# Protein ORM1 (ORM1) in Saccharomyces cerevisiae

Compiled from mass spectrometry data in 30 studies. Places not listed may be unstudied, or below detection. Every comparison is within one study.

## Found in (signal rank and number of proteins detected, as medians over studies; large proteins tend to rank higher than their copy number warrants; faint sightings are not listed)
- cultured cells	rank 1400 of 3800 (22 studies, middle half 1100 to 2100)

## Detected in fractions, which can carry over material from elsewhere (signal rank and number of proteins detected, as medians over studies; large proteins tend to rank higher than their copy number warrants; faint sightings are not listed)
- cultured cells, ER membranes, Rtn1 immunoisolation	rank 680 of 2300 (1 study)
- cultured cells, mitochondria	rank 950 of 4100 (1 study)
- cultured cells, 6,000 g pellet	rank 1200 of 4000 (1 study)
- cultured cells, 3,000 g pellet	rank 1200 of 3900 (1 study)

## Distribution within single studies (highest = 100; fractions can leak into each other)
- fractions of cultured cells: 3,000 g pellet 100, 6,000 g pellet 86, 1,000 g pellet 76, 12,000 g pellet 45, down to 24,000 g pellet 15

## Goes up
- 2 h glycerol at 37°C vs glucose, wild type [Saccharomyces cerevisiae BY4741 cells]: 1.5-fold (n=4)
- oleate vs glucose as carbon source [whole cells of Saccharomyces cerevisiae strain BY4741]: 2.1-fold (n=4)

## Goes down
- tunicamycin (4 h) vs untreated [wild-type Saccharomyces cerevisiae cells grown in SCD medium]: 1.9-fold (n=4)
- rpn4 deletion vs wild type, both untreated [wild-type Saccharomyces cerevisiae cells grown in SCD medium]: 1.6-fold (n=4)
- desiccated and rehydrated soluble fraction vs total lysate [clarified lysate of Saccharomyces cerevisiae BY4742 cells from log-phase culture]: 7.8-fold (n=3)

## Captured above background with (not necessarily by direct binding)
- ALFA-tagged Lcb1 pull-down vs untagged control pull-down [anti-ALFA pull-downs from Saccharomyces cerevisiae cells]: 1700-fold (n=3)
- ALFA-tagged Lcb1 lacking transmembrane helix 1 pull-down vs untagged control pull-down [anti-ALFA pull-downs from Saccharomyces cerevisiae cells]: 15-fold (n=3)

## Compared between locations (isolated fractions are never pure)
- Elo3-isolated ER membranes vs whole cell lysate [Saccharomyces cerevisiae cells expressing Elo3 bait grown in SCD complete medium]: 24-fold higher (n=3)
- Rtn1-isolated ER membranes vs whole cell lysate [Saccharomyces cerevisiae cells expressing Rtn1 bait grown in SCD complete medium]: 21-fold higher (n=3)

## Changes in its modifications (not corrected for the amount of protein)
- S29 phosphorylation (P53224): npr1 deletion vs wild type, both treated with rapamycin for 1 h [Saccharomyces cerevisiae cells grown in synthetic dextrose complete medium]: 9.2-fold lower (n=3)
- S29 phosphorylation (P53224): 8 days of starvation vs exponential growth, both untreated [Saccharomyces cerevisiae cells grown in SD medium]: 3-fold lower (n=3)
- S29 phosphorylation (P53224): heat shock vs exponential growth, both untreated [Saccharomyces cerevisiae cells grown in SD medium]: 6.7-fold lower (n=3)
- S29 phosphorylation (P53224): nitrogen starvation vs exponential growth, wild type [Saccharomyces cerevisiae wild-type cells grown in synthetic dextrose complete medium]: 3-fold higher (n=6)
- S29 phosphorylation (P53224): starvation vs exponential growth [Saccharomyces cerevisiae BY4741 cells]: 2.8-fold lower (n=2)
- S32 phosphorylation (P53224): starvation vs exponential growth [Saccharomyces cerevisiae BY4741 cells]: 19-fold lower (n=2)
- S35 phosphorylation (P53224): nitrogen starvation vs exponential growth, wild type [Saccharomyces cerevisiae wild-type cells grown in synthetic dextrose complete medium]: 2.3-fold lower (n=6)
- S35 phosphorylation (P53224): starvation vs exponential growth [Saccharomyces cerevisiae BY4741 cells]: quantified only in Exponential (n=2)
- S36 phosphorylation (P53224): nitrogen starvation vs exponential growth, wild type [Saccharomyces cerevisiae wild-type cells grown in synthetic dextrose complete medium]: 2.1-fold lower (n=6)